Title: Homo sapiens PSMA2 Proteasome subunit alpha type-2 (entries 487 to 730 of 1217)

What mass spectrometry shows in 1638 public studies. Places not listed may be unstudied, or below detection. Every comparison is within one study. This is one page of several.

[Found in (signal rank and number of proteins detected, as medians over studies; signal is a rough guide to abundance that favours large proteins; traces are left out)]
• HK-2 cells (Homo sapiens with Severe acute respiratory syndrome coronavirus 2)  #780 of 4300 (1 study)
• urothelial tumoroids  #730 of 3800 (1 study)
• KMS-34 cells  #810 of 4700 (1 study)
• esophagus  #690 of 3400 (5 studies, 550 to 1600)
• Patu-T cells  #630 of 2800 (1 study)
• medulloblastoma tumor  #1100 of 8300 (1 study)
• myotubes  #600 of 2500 (3 studies, 440 to 1200)
• brown adipocytes  #660 of 3100 (1 study)
• iPSC-derived midbrain progenitor cells  #980 of 6700 (1 study)
• exocrine pancreas parenchyma  #600 of 2500 (1 study)
• Expi293F cells  #700 of 3400 (1 study)
• infrarenal aorta  #580 of 2300 (1 study)
• monocyte-derived macrophages  #750 of 3900 (10 studies, middle half 570 to 870)
• colorectal adenoma  #870 of 5200 (2 studies, 750 to 980)
• astrocytes  #760 of 4000 (3 studies, 630 to 800)
• SK-N-SH cells  #700 of 3300 (1 study)
• bile  #540 of 2000 (2 studies)
• C-28/I2 cells  #750 of 3800 (1 study)
• SK-N-BE(2) cells  #980 of 6600 (2 studies, 720 to 1200)
• iPSC-derived macrophages  #820 of 4500 (4 studies, 370 to 1500)
• valve interstitial cells  #1100 of 7600 (1 study)
• SK-N-SH cells (Homo sapiens with Severe acute respiratory syndrome coronavirus 2)  #830 of 4600 (1 study)
• iPSC-derived cortical neurons  #900 of 5500 (2 studies, 860 to 940)
• iPSC-derived neural stem cells (Homo sapiens with Zika virus)  #470 of 1500 (1 study)
• RERF-LC-KJ cells  #700 of 3300 (1 study)
• placenta  #490 of 1600 (3 studies, 470 to 630)
• skeletal muscle myotubes  #720 of 3400 (2 studies, 550 to 890)
• PLB-985 cells  #950 of 5900 (1 study)
• adrenal medulla  #610 of 2400 (1 study)
• A549-hACE2 cells (Homo sapiens with Severe acute respiratory syndrome coronavirus 2)  #1000 of 6700 (1 study)
• OVCAR-3 cells  #1100 of 7300 (3 studies, 410 to 1600)
• subplate  #360 of 830 (1 study)
• jejunal mucosa  #990 of 6400 (1 study)
• wound fluid  #340 of 750 (1 study)
• ascending colon  #590 of 2300 (1 study)
• AML cells  #950 of 5800 (4 studies, 240 to 1800)
• THP-1 cells (Homo sapiens with Mycobacterium marinum)  #690 of 3100 (1 study)
• hTERT RPE-1 cells  #1100 of 7100 (3 studies, 750 to 1500)
• dorsal subventricular zone  #350 of 770 (1 study)
• esophageal epithelium  #630 of 2500 (1 study)
• lateral ganglionic eminence  #350 of 770 (1 study)
• colon organoids  #730 of 3300 (3 studies, 600 to 780)
• VCaP cells  #1000 of 6300 (2 studies, 740 to 1300)
• gingiva  #480 of 1400 (1 study)
• osteoblasts  #1100 of 7100 (1 study)
• sperm  #650 of 2600 (9 studies, middle half 310 to 780)
• granulosa cells  #800 of 4000 (4 studies, 460 to 940)
• breast  #800 of 3900 (4 studies, 560 to 1700)
• tumor interstitial fluid  #600 of 2200 (1 study)
• Caki-2 cells  #580 of 2100 (2 studies, 410 to 760)
• hESC-derived organoids  #1100 of 7200 (1 study)
• HBLAK cells  #630 of 2400 (1 study)
• HepaRG cells  #600 of 2200 (3 studies, 520 to 710)
• cardiac endothelial cells  #1200 of 8400 (1 study)
• AC16 cells  #1000 of 6500 (2 studies, 1000 to 1100)
• A549-hACE2 cells  #1000 of 6700 (1 study)
• HaCaT cells (Homo sapiens with Human alphaherpesvirus 1)  #980 of 5800 (1 study)
• C3A cells  #750 of 3400 (1 study)
• RKO cells  #930 of 5200 (9 studies, middle half 760 to 1500)
• fibroblasts (Homo sapiens with human cytomegalovirus)  #1000 of 6600 (1 study)
• lymphoblastoid cells  #770 of 3600 (2 studies, 360 to 1200)
• SUIT-2 cells  #620 of 2300 (2 studies, 430 to 800)
• H292 cells  #530 of 1700 (1 study)
• iPSC-derived neural stem cells (Homo sapiens with Dengue virus)  #500 of 1500 (1 study)
• gingival crevicular fluid  #380 of 880 (1 study)
• iPSC-derived cardiomyocytes  #880 of 4600 (8 studies, middle half 400 to 1200)
• QH cells  #770 of 3500 (1 study)
• breast tumor  #740 of 3200 (9 studies, middle half 570 to 780)
• BT40 cells  #880 of 4600 (1 study)
• colon mucosa  #800 of 3700 (4 studies, 500 to 1400)
• mural thrombus  #540 of 1700 (1 study)
• colon submucosa/wall  #710 of 3000 (1 study)
• CFPAC-1 cells  #610 of 2200 (2 studies, 460 to 760)
• right atrial appendage  #820 of 3900 (1 study)
• ocular surface  #520 of 1600 (1 study)
• left ventricle myocardium  #690 of 2700 (2 studies, 350 to 1000)
• skin-derived mast cells  #840 of 4100 (1 study)
• 92-1 cells  #710 of 2900 (1 study)
• prostate  #660 of 2500 (4 studies, 280 to 920)
• GP2d cells  #1000 of 6200 (1 study)
• bronchial epithelial cells  #800 of 3700 (3 studies, 440 to 800)
• LM3 cells  #960 of 5300 (1 study)
• foreskin fibroblasts  #720 of 3000 (3 studies, 590 to 1800)
• OMM2.3 cells  #760 of 3300 (1 study)
• SKM-1 cells  #1000 of 6000 (1 study)
• neural retina  #380 of 810 (1 study)
• bronchoalveolar lavage fluid  #570 of 1800 (5 studies, 520 to 640)
• differentiated neurons  #760 of 3200 (1 study)
• SK-N-SH cells (Homo sapiens with Japanese encephalitis virus)  #760 of 3200 (1 study)
• kidney organoids  #830 of 3800 (2 studies, 470 to 1200)
• cervical squamous cell carcinoma cells  #1100 of 6300 (1 study)
• dorsolateral prefrontal cortex  #720 of 2800 (1 study)
• dentate gyrus  #940 of 4900 (1 study)
• trophectoderm stem cells  #740 of 3000 (1 study)
• urinary bladder  #750 of 3100 (2 studies, 730 to 770)
• cultured breast cell line  #1100 of 6900 (1 study)
• NUGC cells  #640 of 2200 (1 study)
• MKN cells  #640 of 2200 (1 study)
• intervertebral disc (Homo sapiens with Mycobacterium tuberculosis)  #500 of 1400 (1 study)
• SEM cells  #1200 of 8100 (1 study)
• acute myeloid leukemia cells  #890 of 4300 (1 study)
• AsPC-1 cells  #860 of 4000 (3 studies, 440 to 1400)
• DKFZ-BT66 cells  #1000 of 5700 (1 study)
• skin  #610 of 2000 (13 studies, middle half 460 to 760)
• OMM2.5 cells  #790 of 3400 (1 study)
• ovary  #820 of 3600 (2 studies, 680 to 970)
• HPB-ALL cells  #780 of 3200 (1 study)
• RH36 cells  #900 of 4300 (1 study)
• RPTEC/TERT1 cells  #800 of 3300 (2 studies, 750 to 840)
• liver microtissues  #500 of 1300 (1 study)
• SW48 cells  #800 of 3400 (1 study)
• exocrine pancreas  #1100 of 5800 (2 studies, 940 to 1200)
• NB1 cells  #1300 of 8300 (2 studies, 710 to 1800)
• low-grade serous ovarian cancer cells  #810 of 3400 (1 study)
• ARPE-19 cells  #1100 of 6600 (2 studies, 460 to 1800)
• kidney  #760 of 3000 (9 studies, middle half 640 to 980)
• bone marrow stromal cells  #740 of 2800 (2 studies, 540 to 940)
• VM-Cub-1 cells  #680 of 2400 (1 study)
• peripheral blood leukocytes  #890 of 4100 (1 study)
• jejunal enteroids  #1100 of 6700 (1 study)
• BeWo b30 cells  #900 of 4000 (1 study)
• iPSC-derived neural stem cells  #550 of 1500 (1 study)
• glomeruli  #570 of 1600 (3 studies, 240 to 1400)
• follicular fluid  #440 of 980 (1 study)
• lens  #450 of 980 (1 study)
• small airway  #730 of 2600 (1 study)
• epiretinal membrane  #480 of 1200 (1 study)
• testis  #890 of 3900 (2 studies, 660 to 1100)
• meningioma  #570 of 1600 (2 studies, 410 to 740)
• pancreatic stroma  #640 of 2000 (1 study)
• neutrophils  #770 of 2900 (5 studies, 630 to 1700)
• alveoli  #540 of 1400 (1 study)
• sputum  #620 of 1800 (3 studies, 340 to 690)
• UPMM3 cells  #820 of 3200 (1 study)
• diffuse intrinsic pontine glioma cells  #740 of 2600 (1 study)
• inner limiting membrane  #380 of 670 (1 study)
• alveolar type 2 epithelial cells  #740 of 2600 (1 study)
• anterior lens capsule  #1100 of 5500 (1 study)
• SK-N-BE(2) cells (Homo sapiens with Human alphaherpesvirus 3)  #1100 of 5600 (1 study)
• NCI-H292 cells  #650 of 2000 (1 study)
• RD cells (Homo sapiens with Enterovirus A71)  #740 of 2600 (1 study)
• urothelial cells (Homo sapiens with BK polyomavirus)  #1300 of 7500 (1 study)
• HFFF-TERT fibroblasts  #1200 of 6900 (2 studies, 970 to 1500)
• cerebellar cortex  #490 of 1100 (2 studies, 440 to 550)
• adipocytes  #900 of 3700 (2 studies, 730 to 1100)
• ACHN cells  #860 of 3400 (1 study)
• heart  #770 of 2800 (5 studies, 600 to 1700)
• urothelial cells  #1300 of 7500 (1 study)
• HEK293T cells (Homo sapiens with Human immunodeficiency virus 1)  #440 of 890 (1 study)
• endometrial stromal cells  #520 of 1300 (1 study)
• RC-K8 cells  #1300 of 7800 (1 study)
• RS4;11 cells  #1100 of 5800 (1 study)
• low-density neutrophils  #850 of 3200 (1 study)
• olfactory bulb  #820 of 3000 (2 studies, 760 to 880)
• RPMI-8226 cells  #1000 of 4900 (3 studies, 460 to 1100)
• UMRC-2 cells  #730 of 2400 (1 study)
• glioblastoma tumor  #840 of 3100 (1 study)
• kidney tubulointerstitium  #1200 of 6800 (1 study)
• KYSE-270 cells  #1400 of 8300 (1 study)
• MFM223 and MDA-MB-231 cells  #1200 of 6900 (1 study)
• LNCaP-abl cells  #650 of 1900 (1 study)
• skull bone marrow  #990 of 4300 (1 study)
• H1688 cells  #700 of 2200 (1 study)
• peripheral blood mononuclear cells  #1200 of 5900 (5 studies, 490 to 2100)
• type 1 skeletal muscle fibers  #660 of 1900 (1 study)
• spinal cord  #430 of 820 (1 study)
• middle temporal gyrus  #860 of 3200 (1 study)
• pancreas  #900 of 3600 (6 studies, 780 to 1200)
• ileum  #900 of 3500 (1 study)
• ALL-SIL cells  #870 of 3300 (1 study)
• HFFF-TERT fibroblasts (Homo sapiens with Vaccinia virus)  #1300 of 6900 (2 studies, 1000 to 1500)
• myospheres  #750 of 2500 (1 study)
• LOUCY cells  #920 of 3600 (1 study)
• iPSC-derived microglia  #1100 of 4800 (4 studies, 520 to 1200)
• sonicate fluid  #660 of 1900 (2 studies, 640 to 680)
• SF188 cells  #800 of 2800 (1 study)
• stem cell-derived cerebral organoids  #1100 of 5600 (1 study)
• HCCLM3 cells  #1200 of 5800 (1 study)
• kidney tubular epithelial cells  #1500 of 9200 (1 study)
• RMG-1 cells  #770 of 2500 (1 study)
• SW1710 cells  #780 of 2500 (1 study)
• pancreatic islets  #1100 of 4700 (3 studies, 1000 to 1100)
• HLE-B3 cells  #1100 of 4600 (1 study)
• HMC3 cells  #1400 of 8100 (2 studies, 510 to 2300)
• colon  #930 of 3500 (8 studies, middle half 770 to 1100)
• HPDE cells  #790 of 2500 (1 study)
• cerebellum  #960 of 3700 (5 studies, 730 to 1800)
• honeycomb cyst airway  #940 of 3500 (1 study)
• Hs 578T cells  #1200 of 5600 (2 studies, 1100 to 1300)
• inner annulus fibrosus  #490 of 970 (1 study)
• tonsil  #940 of 3600 (2 studies, 920 to 970)
• visceral adipose tissue  #750 of 2300 (3 studies, 310 to 940)
• trophoblast stem cells  #1100 of 5200 (2 studies, 880 to 1400)
• Capan-2 cells  #780 of 2400 (3 studies, 450 to 1700)
• MO3.13 cells  #680 of 1800 (4 studies, 410 to 980)
• HGEK-16 gingival keratinocytes  #880 of 3100 (1 study)
• bone marrow plasma cells  #1100 of 4900 (2 studies, 810 to 1400)
• proximal colon  #630 of 1600 (1 study)
• AC16 cells (Homo sapiens with Severe acute respiratory syndrome coronavirus 2)  #1100 of 4400 (1 study)
• C1R cells  #760 of 2200 (1 study)
• KARPAS-45 cells  #930 of 3400 (1 study)
• skeletal muscle  #740 of 2100 (16 studies, middle half 680 to 870)
• ReN-derived astrocytes  #780 of 2300 (1 study)
• SUP-T1 cells  #840 of 2700 (2 studies, 710 to 960)
• Hs68 cells  #550 of 1200 (1 study)
• giant cell tumor of bone cells  #1400 of 7000 (1 study)
• gingival fibroblasts (Homo sapiens with Human alphaherpesvirus 1)  #1200 of 5200 (1 study)
• kidney cortex  #1100 of 4600 (2 studies, 1000 to 1200)
• sural nerve  #490 of 920 (1 study)
• iPSC-derived cardiac cells  #1300 of 6800 (1 study)
• BT-20 cells  #1300 of 6000 (2 studies, 420 to 2100)
• Hs 766T cells  #800 of 2400 (2 studies, 560 to 1000)
• gingival crevicular fluid (Homo sapiens with microbial community)  #810 of 2500 (1 study)
• distal colon  #640 of 1600 (1 study)
• bile duct  #1100 of 4600 (1 study)
• brain  #1200 of 5100 (3 studies, 500 to 1500)
• sensorimotor cortex  #920 of 3200 (1 study)
• ACH-3P cells  #830 of 2600 (1 study)
• iPSC-derived neural cells  #1500 of 8300 (1 study)
• EBC-1 cells  #1200 of 5000 (2 studies, 880 to 1400)
• white matter  #980 of 3600 (3 studies, 800 to 1700)
• skeletal muscle fibers  #730 of 2000 (7 studies, 420 to 960)
• thyroid  #720 of 1900 (2 studies, 450 to 990)
• HSB-2 cells  #950 of 3300 (1 study)
• H1944 cells  #850 of 2700 (1 study)
• placental villi  #940 of 3200 (1 study)
• P12-ICHIKAWA cells  #950 of 3300 (1 study)
• terminal ileum  #640 of 1500 (1 study)
• HGEK-16 gingival keratinocytes (Homo sapiens with Aggregatibacter aphrophilus)  #950 of 3300 (1 study)
• fibroblasts (Homo sapiens with Human betaherpesvirus 5)  #1400 of 6900 (1 study)
• KM12 cells  #1200 of 5500 (2 studies, 1000 to 1500)
• menstrual blood-derived mesenchymal stem cells  #600 of 1300 (1 study)
• HCC38 cells  #520 of 960 (1 study)
• 1BR3-hTERT cells  #1400 of 7400 (1 study)
• osteosarcoma cells  #1400 of 7100 (1 study)
• pelvis bone marrow  #1200 of 5500 (1 study)
• thrombus  #700 of 1800 (2 studies, 420 to 980)
• B-ALL cells  #720 of 1800 (1 study)
• skin mast cells  #910 of 2900 (1 study)
• epithelium overlying fibroblastic foci  #840 of 2500 (1 study)
• olfactory mucosa  #970 of 3300 (1 study)
• ECRF24 cells  #970 of 3300 (1 study)
• lung  #900 of 2900 (10 studies, middle half 710 to 1000)
• adipose tissue mast cells  #920 of 3000 (1 study)